## Protein abundance in stem internodes of wild-type and Dw2 kinase mutant Sorghum bicolor (1 to 133 of 5598)

Stem internode tissue was sampled from sorghum plants that were wild type or mutant for Dw2, a gene encoding an AGCVIII-family protein kinase. Dw2 mutations are used in sorghum breeding to shorten stems. They act by reducing internode elongation, which arises from cell division in intercalary meristems at the base of each internode and the subsequent expansion of those cells. Both genotypes are pooled here to describe the general protein content of the tissue.

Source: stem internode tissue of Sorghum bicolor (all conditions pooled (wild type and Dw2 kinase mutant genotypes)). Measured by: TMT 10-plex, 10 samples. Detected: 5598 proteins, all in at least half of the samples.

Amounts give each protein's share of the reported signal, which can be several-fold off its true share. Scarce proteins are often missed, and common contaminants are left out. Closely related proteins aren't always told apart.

id	description	share (%)
Sobic.010G182600.4	Arabidopsis GTP binding Elongation factor Tu family protein Rice elongation factor Tu, putative, expressed	0.85
Sobic.003G385500.1	Arabidopsis lipoxygenase 1 Rice lipoxygenase, putative, expressed	0.81
Sobic.001G344500.2	Arabidopsis sucrose synthase 4 Rice sucrose synthase, putative, expressed	0.81
Sobic.007G216300.1	Arabidopsis HEAT SHOCK PROTEIN 81.4 Rice heat shock protein, putative, expressed	0.58
Sobic.009G006100.1	Arabidopsis actin 7 Rice actin, putative, expressed	0.55
Sobic.008G178800.2	Arabidopsis Cobalamin-independent synthase family protein Rice 5-methyltetrahydropteroyltriglutamate--homocysteine methyltransferase, putative, expressed	0.55
Sobic.008G136000.1	Arabidopsis heat shock protein 70 Rice DnaK family protein, putative, expressed	0.53
Sobic.001G021400.2	Arabidopsis Ribosomal protein S5/Elongation factor G/III/V family protein Rice elongation factor, putative, expressed	0.48
Sobic.006G108400.1	Arabidopsis general regulatory factor 7 Rice 14-3-3 protein, putative, expressed	0.43
Sobic.004G053300.1	Arabidopsis tubulin beta 8 Rice tubulin/FtsZ domain containing protein, putative, expressed	0.42
Sobic.010G027000.1	Arabidopsis Enolase Rice enolase, putative, expressed	0.39
Sobic.001G107200.1	Arabidopsis Tubulin/FtsZ family protein Rice tubulin/FtsZ domain containing protein, putative, expressed	0.38
Sobic.001G410200.1	Arabidopsis ascorbate peroxidase 1 Rice OsAPx1 - Cytosolic Ascorbate Peroxidase encoding gene 1-8, expressed	0.34
Sobic.003G393900.1	Arabidopsis Aldolase superfamily protein Rice fructose-bisphospate aldolase isozyme, putative, expressed	0.33
Sobic.004G060100.1	Arabidopsis vacuolar ATP synthase subunit A Rice ATP synthase, putative, expressed	0.31
Sobic.004G055200.2	Arabidopsis phosphoglycerate kinase Rice phosphoglycerate kinase protein, putative, expressed	0.31
Sobic.009G224400.1	Arabidopsis ATP synthase alpha/beta family protein Rice ATP synthase, putative, expressed	0.31
Sobic.005G074400.2	Arabidopsis PDI-like 1-2 Rice OsPDIL1-1 protein disulfide isomerase PDIL1-1, expressed	0.29
Sobic.002G291200.1	Arabidopsis UDP-glucose pyrophosphorylase 2 Rice UTP--glucose-1-phosphate uridylyltransferase, putative, expressed	0.28
Sobic.008G035400.1	Arabidopsis Stress responsive A/B Barrel Domain Rice stress responsive A/B Barrel domain containing protein, expressed	0.28
Sobic.007G014700.1	Arabidopsis pfkB-like carbohydrate kinase family protein Rice kinase, pfkB family, putative, expressed	0.28
Sobic.005G112800.1	Arabidopsis S-adenosyl-L-homocysteine hydrolase Rice erythronate-4-phosphate dehydrogenase, putative, expressed	0.28
Sobic.010G072300.3	Arabidopsis sucrose synthase 4 Rice sucrose synthase, putative, expressed	0.27
Sobic.005G003300.1	Arabidopsis Clathrin, heavy chain Rice clathrin heavy chain, putative, expressed	0.26
Sobic.010G267400.1	Arabidopsis Chaperone protein htpG family protein Rice heat shock protein, putative, expressed	0.25
Sobic.004G205100.1	Arabidopsis glyceraldehyde-3-phosphate dehydrogenase C2 Rice glyceraldehyde-3-phosphate dehydrogenase, putative, expressed	0.24
Sobic.002G054000.1	Arabidopsis Ribosomal protein L4/L1 family Rice ribosomal protein L4, putative, expressed	0.23
Sobic.001G116500.1	Arabidopsis Phosphoglucomutase/phosphomannomutase family protein Rice phosphoglucomutase, putative, expressed	0.23
Sobic.001G228200.1	Arabidopsis heat shock protein 60 Rice T-complex protein, putative, expressed	0.23
Sobic.001G236300.1	Arabidopsis ATPase, AAA-type, CDC48 protein Rice cell division control protein 48 homolog E, putative, expressed	0.22
Sobic.010G210000.1	Arabidopsis related to ubiquitin 1 Rice ubiquitin family protein, putative, expressed	0.22
Sobic.004G039400.3	Arabidopsis eukaryotic translation initiation factor 4A1 Rice DEAD-box ATP-dependent RNA helicase, putative, expressed	0.22
Sobic.001G219300.1	Arabidopsis Lactate/malate dehydrogenase family protein Rice lactate/malate dehydrogenase, putative, expressed	0.22
Sobic.005G165400.1	Arabidopsis Subtilase family protein Rice OsSub17 - Putative Subtilisin homologue, expressed	0.21
Sobic.006G062500.1	Arabidopsis calnexin 1 Rice calreticulin precursor protein, putative, expressed	0.21
Sobic.003G336000.2	Arabidopsis Phosphoglycerate mutase, 2,3-bisphosphoglycerate-independent Rice 2,3-bisphosphoglycerate-independent phosphoglycerate mutase, putative, expressed	0.21
Sobic.002G243200.1	Arabidopsis HEAT SHOCK PROTEIN 81.4 Rice heat shock protein, putative, expressed	0.2
Sobic.008G190500.1	Arabidopsis H(+)-ATPase 11 Rice plasma membrane ATPase, putative, expressed	0.2
Sobic.009G167500.1	Arabidopsis Histone superfamily protein Rice Core histone H2A/H2B/H3/H4 domain containing protein, putative, expressed	0.2
Sobic.006G000100.1	Arabidopsis aconitase 3 Rice aconitate hydratase protein, putative, expressed	0.19
Sobic.004G011700.3	Arabidopsis Heat shock protein 70 (Hsp 70) family protein Rice DnaK family protein, putative, expressed	0.19
Sobic.001G057300.1	Arabidopsis Ribosomal protein L4/L1 family Rice ribosomal protein L4, putative, expressed	0.19
Sobic.001G112600.1	Arabidopsis actin-11 Rice actin, putative, expressed	0.19
Sobic.001G385900.1	Arabidopsis hydroxyproline-rich glycoprotein family protein Rice stress responsive protein, putative, expressed	0.19
Sobic.007G186800.1	Arabidopsis general regulatory factor 7 Rice 14-3-3 protein, putative, expressed	0.19
Sobic.009G067000.1	Arabidopsis Heat shock protein 70 (Hsp 70) family protein Rice DnaK family protein, putative, expressed	0.19
Sobic.004G106900.1	Arabidopsis phosphoenolpyruvate carboxylase 3 Rice phosphoenolpyruvate carboxylase, putative, expressed	0.19
Sobic.010G173100.1	Arabidopsis Translation elongation factor EF1B, gamma chain Rice elongation factor 1-gamma, putative, expressed	0.18
Sobic.007G068100.1	Arabidopsis aconitase 3 Rice aconitate hydratase protein, putative, expressed	0.18
Sobic.004G128600.1	Arabidopsis plasma-membrane associated cation-binding protein 1 Rice salt stress root protein RS1, putative, expressed	0.17
Sobic.004G218600.1	Arabidopsis ATP citrate lyase (ACL) family protein Rice succinyl-CoA ligase beta-chain, mitochondrial precursor, putative, expressed	0.17
Sobic.009G201500.1	Arabidopsis heat shock protein 101 Rice heat shock protein 101, putative, expressed	0.17
Sobic.010G262500.1	Arabidopsis glyceraldehyde-3-phosphate dehydrogenase C subunit 1 Rice glyceraldehyde-3-phosphate dehydrogenase, putative, expressed	0.17
Sobic.010G172500.3	Arabidopsis ATPase, V1 complex, subunit B protein Rice ATP synthase, putative, expressed	0.17
Sobic.001G018900.1	Arabidopsis Ribosomal protein S4 (RPS4A) family protein Rice 40S ribosomal protein S4, putative, expressed	0.16
Sobic.007G159700.1	Arabidopsis ATP synthase D chain, mitochondrial Rice expressed protein	0.16
Sobic.K033000.1	Arabidopsis Ribosomal protein L30/L7 family protein Rice 60S ribosomal protein L7, putative, expressed	0.16
Sobic.004G198400.1	Arabidopsis Ribosomal protein L6 family protein Rice 60S ribosomal protein L6, putative, expressed	0.16
Sobic.002G090500.1	Arabidopsis calreticulin 1a Rice calreticulin precursor protein, putative, expressed	0.16
Sobic.003G387900.1	Arabidopsis ribosomal protein L5 B Rice ribosomal L18p/L5e family protein, putative, expressed	0.16
Sobic.004G160700.1	Arabidopsis TUDOR-SN protein 1 Rice TUDOR protein with multiple SNc domains, putative, expressed	0.15
Sobic.002G272500.1	Arabidopsis NagB/RpiA/CoA transferase-like superfamily protein Rice 6-phosphogluconolactonase, putative, expressed	0.15
Sobic.002G406500.1	Arabidopsis Glutathione S-transferase, C-terminal-like	0.15
Sobic.007G149600.1	Arabidopsis Histone superfamily protein Rice Core histone H2A/H2B/H3/H4 domain containing protein, putative, expressed	0.15
Sobic.005G163700.1	Arabidopsis TCP-1/cpn60 chaperonin family protein Rice T-complex protein, putative, expressed	0.15
Sobic.007G068300.1	Arabidopsis Rice polyphenol oxidase, putative, expressed	0.15
Sobic.004G329300.1	Arabidopsis Cytosol aminopeptidase family protein Rice leucine aminopeptidase, chloroplast precursor, putative, expressed	0.15
Sobic.008G079800.1	Arabidopsis beta glucosidase 13 Rice Os6bglu24 - beta-glucosidase homologue, similar to G. max isohydroxyurate hydrolase, expressed	0.14
Sobic.002G373800.1	Arabidopsis Translation elongation factor EF1B/ribosomal protein S6 family protein Rice elongation factor protein, putative, expressed	0.14
Sobic.001G173300.1	Arabidopsis reversibly glycosylated polypeptide 2 Rice alpha-1,4-glucan-protein synthase, putative, expressed	0.14
Sobic.009G226400.1	Arabidopsis dynamin-like protein Rice dynamin family protein, putative, expressed	0.14
Sobic.007G197200.2	Arabidopsis rotamase FKBP 1 Rice peptidyl-prolyl isomerase, putative, expressed	0.14
Sobic.004G356700.1	Arabidopsis Zincin-like metalloproteases family protein Rice oligopeptidase, putative, expressed	0.14
Sobic.001G084100.5	Arabidopsis UDP-glucose 6-dehydrogenase family protein Rice UDP-glucose 6-dehydrogenase, putative, expressed	0.14
Sobic.001G117800.1	Arabidopsis Coatomer, alpha subunit Rice coatomer alpha subunit, putative, expressed	0.14
Sobic.004G301700.1	Arabidopsis stress-inducible protein, putative Rice heat shock protein STI, putative, expressed	0.14
Sobic.001G460500.1	Arabidopsis TCP-1/cpn60 chaperonin family protein Rice T-complex protein, putative, expressed	0.14
Sobic.003G112800.1	Arabidopsis TCP-1/cpn60 chaperonin family protein Rice T-complex protein, putative, expressed	0.13
Sobic.004G321900.1	Arabidopsis regulatory particle triple-A 1A Rice 26S protease regulatory subunit 7, putative, expressed	0.13
Sobic.008G004600.2	Arabidopsis ubiquitin activating enzyme 2 Rice ubiquitin-activating enzyme, putative, expressed	0.13
Sobic.004G220000.1	Arabidopsis adenosine kinase 2 Rice kinase, pfkB family, putative, expressed	0.13
Sobic.001G125900.1	Arabidopsis PLAT/LH2 domain-containing lipoxygenase family protein Rice lipoxygenase, putative, expressed	0.13
Sobic.005G050500.1	Arabidopsis ribosomal protein 1 Rice ribosomal protein L3, putative, expressed	0.13
Sobic.006G247100.1	Arabidopsis H(+)-ATPase 2 Rice plasma membrane ATPase, putative, expressed	0.13
Sobic.003G134800.1	Arabidopsis Coatomer, beta subunit Rice coatomer subunit beta-1, putative, expressed	0.13
Sobic.004G220300.1	Arabidopsis phenylalanine ammonia-lyase 2 Rice phenylalanine ammonia-lyase, putative, expressed	0.13
Sobic.001G193500.1	Arabidopsis mitochondrial HSO70 2 Rice DnaK family protein, putative, expressed	0.13
Sobic.003G152900.1	Arabidopsis mitochondrial lipoamide dehydrogenase 1 Rice dihydrolipoyl dehydrogenase 1, mitochondrial precursor, putative, expressed	0.13
Sobic.002G259000.1	Arabidopsis Ribosomal protein L7Ae/L30e/S12e/Gadd45 family protein Rice ribosomal protein L7Ae, putative, expressed	0.13
Sobic.004G053500.1	Arabidopsis cullin-associated and neddylation dissociated Rice HEAT repeat family protein, putative, expressed	0.13
Sobic.001G089100.4	Arabidopsis Glycosyl hydrolase family protein Rice periplasmic beta-glucosidase precursor, putative, expressed	0.13
Sobic.005G034400.1	Arabidopsis Pyruvate kinase family protein Rice pyruvate kinase, putative, expressed	0.13
Sobic.009G017800.2	Arabidopsis dehydroascorbate reductase 2 Rice glutathione S-transferase, N-terminal domain containing protein, expressed	0.13
Sobic.001G514400.1	Arabidopsis glutathione S-transferase F11 Rice glutathione S-transferase, putative, expressed	0.13
Sobic.001G418100.2	Arabidopsis UDP-XYL synthase 6 Rice NAD dependent epimerase/dehydratase family domain containing protein, expressed	0.13
Sobic.006G058100.1	Arabidopsis CLPC homologue 1 Rice ATP-dependent Clp protease ATP-binding subunit clpA homolog CD4B,chloroplast precursor, putative, expressed	0.13
Sobic.003G350700.1	Arabidopsis heat shock protein 70 Rice DnaK family protein, putative, expressed	0.13
Sobic.003G036400.1	Arabidopsis eukaryotic translation initiation factor 3A Rice transposon protein, putative, unclassified, expressed	0.12
Sobic.003G408100.1	Arabidopsis breast basic conserved 1 Rice ribosomal protein L13, putative, expressed	0.12
Sobic.001G011000.1	Arabidopsis GTP binding Elongation factor Tu family protein Rice elongation factor Tu, putative, expressed	0.12
Sobic.003G072300.2	Arabidopsis triosephosphate isomerase Rice triosephosphate isomerase, cytosolic, putative, expressed	0.12
Sobic.004G006300.2	Arabidopsis translationally controlled tumor protein Rice translationally-controlled tumor protein, putative, expressed	0.12
Sobic.001G003100.1	Arabidopsis chaperonin-60alpha Rice T-complex protein, putative, expressed	0.12
Sobic.001G512800.1	Arabidopsis aconitase 3 Rice aconitate hydratase protein, putative, expressed	0.12
Sobic.003G183300.1	Arabidopsis Peroxidase superfamily protein Rice peroxidase precursor, putative, expressed	0.12
Sobic.003G050400.2	Arabidopsis phospholipase D alpha 1 Rice phospholipase D, putative, expressed	0.12
Sobic.002G420900.2	Arabidopsis hydroxyproline-rich glycoprotein family protein Rice stress responsive protein, putative, expressed	0.12
Sobic.005G113300.1	Arabidopsis serine hydroxymethyltransferase 4 Rice serine hydroxymethyltransferase, mitochondrial precursor, putative, expressed	0.12
Sobic.007G176200.1	Arabidopsis PAM domain (PCI/PINT associated module) protein Rice 26S proteasome non-ATPase regulatory subunit 3, putative, expressed	0.12
Sobic.007G053300.1	Arabidopsis Ribosomal protein S3 family protein Rice 40S ribosomal protein S3-1, putative, expressed	0.12
Sobic.001G435400.1	Arabidopsis vacuolar proton ATPase A3 Rice vacuolar ATP synthase 98 kDa subunit, putative, expressed	0.12
Sobic.004G030000.1	Arabidopsis copper ion binding	0.12
Sobic.002G150700.2	Arabidopsis poly(A) binding protein 2 Rice polyadenylate-binding protein, putative, expressed	0.11
Sobic.006G030100.3	Arabidopsis acetyl-CoA carboxylase 2 Rice acetyl-CoA carboxylase, putative, expressed	0.11
Sobic.010G113000.2	Arabidopsis aldehyde dehydrogenase 2B7 Rice aldehyde dehydrogenase, putative, expressed	0.11
Sobic.001G115700.1	Arabidopsis NADH-ubiquinone dehydrogenase, mitochondrial, putative Rice 2Fe-2S iron-sulfur cluster binding domain containing protein, expressed	0.11
Sobic.004G232300.1	Arabidopsis annexin 7 Rice annexin, putative, expressed	0.11
Sobic.001G129000.1	Arabidopsis chloroplast heat shock protein 70-2 Rice DnaK family protein, putative, expressed	0.11
Sobic.002G364500.1	Arabidopsis Ribosomal protein S3Ae Rice 40S ribosomal protein S3a, putative, expressed	0.11
Sobic.010G023700.2	Arabidopsis Transketolase Rice transketolase, chloroplast precursor, putative, expressed	0.11
Sobic.003G244200.1	Arabidopsis vacuolar ATP synthase subunit E1 Rice vacuolar ATP synthase subunit E, putative, expressed	0.11
Sobic.003G242900.1	Arabidopsis kinase interacting (KIP1-like) family protein Rice viral A-type inclusion protein repeat containing protein, expressed	0.11
Sobic.009G240700.1	Arabidopsis Lactate/malate dehydrogenase family protein Rice lactate/malate dehydrogenase, putative, expressed	0.11
Sobic.009G051600.1	Arabidopsis thioredoxin family protein Rice OsPDIL2-1 protein disulfide isomerase PDIL2-1, expressed	0.11
Sobic.001G046100.1	Arabidopsis Ribosomal protein S5 family protein Rice ribosomal protein, putative, expressed	0.11
Sobic.001G058900.1	Arabidopsis Ribosomal protein S13/S18 family Rice ribosomal protein S13p/S18e, putative, expressed	0.11
Sobic.004G018400.1	Arabidopsis Cyclophilin-like peptidyl-prolyl cis-trans isomerase family protein Rice peptidyl-prolyl cis-trans isomerase, putative, expressed	0.11
Sobic.004G244000.1	Arabidopsis pyruvate dehydrogenase complex E1 alpha subunit Rice dehydrogenase E1 component domain containing protein, expressed	0.11
Sobic.001G046400.1	Arabidopsis Protein of unknown function, DUF642 Rice expressed protein	0.11
Sobic.004G259200.2	Arabidopsis ADP/ATP carrier 2 Rice mitochondrial carrier protein, putative, expressed	0.11
Sobic.002G133800.1	Arabidopsis monodehydroascorbate reductase 1 Rice monodehydroascorbate reductase, putative, expressed	0.11
Sobic.003G135400.2	Arabidopsis beta-6 tubulin Rice tubulin/FtsZ domain containing protein, putative, expressed	0.11
Sobic.006G136400.1	Arabidopsis MIF4G domain-containing protein / MA3 domain-containing protein Rice eukaryotic initiation factor iso-4F subunit p82-34, putative, expressed	0.11

Sucrose synthase, lipoxygenase, translation elongation factors and chaperones of the HSP90 and HSP70 families rank highest. They are followed by actin, tubulins and glycolytic enzymes such as enolase, aldolase, phosphoglycerate kinase and GAPDH, a profile consistent with metabolically active, growing stem tissue that handles sucrose. Values are each protein's share of total measured intensity, not absolute amounts. Both genotypes are combined, so the list describes the internode in general and not either line.